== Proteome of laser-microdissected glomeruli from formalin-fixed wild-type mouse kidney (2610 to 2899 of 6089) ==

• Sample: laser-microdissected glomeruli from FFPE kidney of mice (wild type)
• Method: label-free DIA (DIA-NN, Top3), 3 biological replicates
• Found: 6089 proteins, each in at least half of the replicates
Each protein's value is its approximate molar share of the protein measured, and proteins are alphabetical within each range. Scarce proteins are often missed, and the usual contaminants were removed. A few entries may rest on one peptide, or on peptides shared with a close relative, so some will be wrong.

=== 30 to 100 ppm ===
Abcd1 [P48410]; Abracl [Q4KML4]; Acmsd [Q8R519]; Adpgk [Q8VDL4]; Afap1 [Q80YS6]; Afap1l2 [Q5DTU0]; Afg3l1 [Q920A7]; Aip [O08915]; Aldh3a2 [P47740]; Aldh3b3/Aldh3b2/Aldh3b1 [J3QMK6]; Anks1a [P59672]; Anks4b [Q8K3X6]; Ano6 [Q6P9J9]; Anp32e [P97822]; Apbb2 [Q9DBR4]; Aprt [P08030]; Arfgap1 [Q9EPJ9]; Arhgap18 [Q8K0Q5].
Arhgap23 [Q69ZH9]; Arhgap27 [A2AB59]; Arhgap32 [Q811P8]; Arhgef40 [Q3UPH7]; Arid1a [A2BH40]; Arl2 [Q9D0J4]; Asrgl1 [Q8C0M9]; Atg3 [Q9CPX6]; Atg7 [Q9D906]; Atp2c1 [Q80XR2]; Atp6v0a1 [Q9Z1G4]; Atp8a1 [P70704]; Atrx [Q61687]; Bcar1 [Q61140]; Bcl2l1 [Q64373]; Bod1l [E9Q6J5]; Bola2 [Q8BGS2]; Brd2 [Q7JJ13].
Brd3 [Q8K2F0]; Ca3 [P16015]; Cacna2d1 [O08532]; Cant1 [Q8VCF1]; Casr [Q9QY96]; Ccdc22 [Q9JIG7]; Ccdc50 [Q810U5]; Ccdc6 [D3YZP9]; Ccdc90b [Q8C3X2]; Cd2bp2 [Q9CWK3]; Cdc42bpa [Q3UU96]; Cdk11b [P24788]; Cdk9 [Q99J95]; Cept1 [Q8BGS7]; Chmp6 [P0C0A3]; Ciapin1 [Q8WTY4]; Clcc1 [Q99LI2]; Cmbl [Q8R1G2].
Cnot10 [Q8BH15]; Colgalt1 [Q8K297]; Commd1 [Q8K4M5]; Commd5 [Q8R395]; Cpsf3 [Q9QXK7]; Crb2 [Q80YA8]; Crnkl1 [P63154]; Cryzl1 [Q921W4]; Csnk1a1 [Q8BK63]; Cstf3 [Q99LI7]; Ctdp1 [Q7TSG2]; Ctdspl [P58465]; Cttnbp2 [B9EJA2]; Cul3 [Q9JLV5]; Cwc15 [Q9JHS9]; Cyb5r1 [Q9DB73]; Dctn4 [Q8CBY8]; Ddc [O88533].
Ddx39a [Q8VDW0]; Dennd10 [Q9D8N2]; Dhrs7b [Q99J47]; Dhx30 [Q99PU8]; Dido1 [Q8C9B9]; Dmd [P11531]; Dnajb4 [Q9D832]; Dnajc2 [P54103]; Dpt [Q9QZZ6]; Dr1 [Q91WV0]; Drg2 [Q9QXB9]; Eipr1 [Q8K0G5]; Elmo1 [Q8BPU7]; Emc3 [Q99KI3]; Ephx2 [P34914]; Ethe1 [Q9DCM0]; Exosc8 [Q9D753]; Faf1 [P54731].
Fam107b [Q3TGF2]; Fam114a2 [Q8VE88]; Fbxw11/Btrc [Q5SRY7]; G3bp2 [P97379]; Gabpa [Q00422]; Gatad2a [Q8CHY6]; Gatd1 [Q8BFQ8]; Git2 [Q9JLQ2]; Glrx [Q9QUH0]; Gnai3 [Q9DC51]; Gne [Q91WG8]; Golga4 [Q91VW5]; Golga5 [Q9QYE6]; Gopc [Q8BH60]; Gripap1 [Q8VD04]; Gstk1 [Q9DCM2]; Gtf3c2 [Q8BL74]; H2-K1 [P01901].
Hexb [P20060]; Hibch [Q8QZS1]; Hs1bp3 [Q3TC93]; Hsd17b11 [Q9EQ06]; Hycc2 [Q8C729]; Iglon5 [Q8HW98]; Ipo13 [Q8K0C1]; Ipo4 [Q8VI75]; Ireb2 [Q811J3]; Isy1 [Q69ZQ2]; Itga9 [B8JK39]; Iyd [Q9DCX8]; Jak1 [P52332]; Jpt1 [P97825]; Kdr [P35918]; Kif1b [Q60575]; Kifap3 [P70188]; Larp1 [Q6ZQ58].
Lgmn [O89017]; Lpcat3 [Q91V01]; Lpl [P11152]; Man2c1 [Q91W89]; Manf [Q9CXI5]; Mix23 [Q8R3Q6]; Mlf2 [Q99KX1]; Mms19 [Q9D071]; Mon2 [Q80TL7]; Mrpl19 [Q9D338]; Mrpl22 [Q8BU88]; Mrpl53 [Q9D1H8]; Mrps15 [Q9DC71]; Mrps2 [Q924T2]; Mrps31 [Q61733]; Msi2 [Q920Q6]; Mtmr9 [Q9Z2D0]; Mxra8 [Q9DBV4].
Myd88 [P22366]; Myef2 [Q8C854]; Myo7b [Q99MZ6]; Myzap [Q3UIJ9]; Nadk2 [Q8C5H8]; Nagk [Q9QZ08]; Nbeal2 [Q6ZQA0]; Ndufaf1 [Q9CWX2]; Necap1 [Q9CR95]; Nedd4l [Q8CFI0]; Nek9 [Q8K1R7]; Nhsl3 [A2A7S8]; Nln [Q91YP2]; Nlrx1 [Q3TL44]; Nol10 [Q5RJG1]; Nop2 [Q922K7]; Nrip2 [Q9JHR9]; Nsdhl [Q9R1J0].
Ntrk3 [Q6VNS1]; Nucks1 [Q80XU3]; Nup133 [Q8R0G9]; Nup155 [Q99P88]; Oard1 [Q8R5F3]; Osbpl3 [Q9DBS9]; Osbpl9 [A2A8Z1]; Ostf1 [Q62422]; Otud4 [B2RRE7]; Oxr1 [Q4KMM3]; P2rx1 [P51576]; Pak4 [Q8BTW9]; Pank4 [Q80YV4]; Papss1 [Q60967]; Pdap1 [Q3UHX2]; Pde1a [Q61481]; Pdzd11 [Q9CZG9]; Pex19 [Q8VCI5].
Pfkp [Q9WUA3]; Pgam5 [Q8BX10]; Pgk2 [P09041]; Pgm3 [Q9CYR6]; Phkb [Q7TSH2]; Phyh [O35386]; Pigs [Q6PD26]; Pkd2 [O35245]; Pkp3 [Q9QY23]; Plcg2 [Q8CIH5]; Plekhg2 [Q6KAU7]; Pml [Q60953]; Poldip2 [Q91VA6]; Polr2l [P62876]; Ppig [A2AR02]; Ppih [Q9D868]; Ppp4r3b/Ppp4r3a [Q922R5]; Prkg1 [P0C605].
Prodh [Q9WU79]; Psmd8 [Q9CX56]; Psme3ip1 [Q91WE2]; Rab11fip3 [Q8CHD8]; Rab12 [P35283]; Rbm7 [Q9CQT2]; Rbp1 [Q00915]; Rcn2 [Q8BP92]; Rdh7 [O88451]; Renbp [P82343]; Rhot2 [Q8JZN7]; Rmdn3 [Q3UJU9]; Rnf114 [Q9ET26]; Rpl18a [P62717]; Rpl23 [P62830]; Rtn4ip1 [Q924D0]; Safb [D3YXK2]; Samd1 [D3YXK1].
Scpep1 [Q920A5]; Sec23ip [Q6NZC7]; Sec24a [Q3U2P1]; Sec63 [Q8VHE0]; Serpina1b/Serpina1c/Serpina1d/… [P22599]; Serpina1c/Serpina1a [Q00896]; Sf3a2 [Q62203]; Sf3a3 [Q9D554]; Sin3a [Q60520]; Sirt2 [Q8VDQ8]; Slc12a4 [Q9JIS8]; Slc12a7 [Q9WVL3]; Slc16a7 [O70451]; Slc30a7 [Q9JKN1]; Slc39a7 [Q31125]; Slc3a1 [Q91WV7]; Smap2 [Q7TN29]; Smarcc1 [P97496].
Snap23 [O09044]; Son [Q9QX47]; Srpk2 [O54781]; Srsf5 [O35326]; Stam2 [O88811]; Steap4 [Q923B6]; Strip1 [Q8C079]; Stx18 [Q8VDS8]; Stx6 [Q9JKK1]; Supt6h [Q62383]; Syne1 [Q6ZWR6]; Tacc1 [Q6Y685]; Tapbp [Q9R233]; Tbc1d1 [Q60949]; Tbc1d2b [Q3U0J8]; Tbk1 [Q9WUN2]; Thoc1 [Q8R3N6]; Timmdc1 [Q8BUY5].
Tmem165 [P52875]; Tmem201 [A2A8U2]; Tmem214 [Q8BM55]; Tmem245 [B1AZA5]; Tmem263 [Q9DAM7]; Tmx2 [Q9D710]; Tnfaip2 [Q61333]; Tomm34 [Q9CYG7]; Tpmt [O55060]; Trappc12 [Q8K2L8]; Trim2 [Q9ESN6]; Trim45 [Q6PFY8]; Tsc22d3 [Q9Z2S7]; Twf2 [Q9Z0P5]; Txlna [Q6PAM1]; Uaca [Q8CGB3]; Uba5 [Q8VE47]; Ubxn1 [Q922Y1].
Ubxn6 [Q99PL6]; Uck1 [P52623]; Unc119b/Unc119 [Q8C4B4]; Uprt [B1AVZ0]; Usp16 [Q99LG0]; Usp6nl [Q80XC3]; Vill [Q91YD6]; Vps16 [Q920Q4]; Vps36 [Q91XD6]; Vti1a [O89116]; Vwa1 [Q8R2Z5]; Wdr11 [Q8K1X1]; Wdr13 [Q91V09]; Wdr5 [P61965]; Wrnip1 [Q91XU0]; Xpo5 [Q924C1]; Zc3h14 [Q8BJ05]; Zc3h4 [Q6ZPZ3].
Zhx2 [Q8C0C0]; Znf512 [Q69Z99].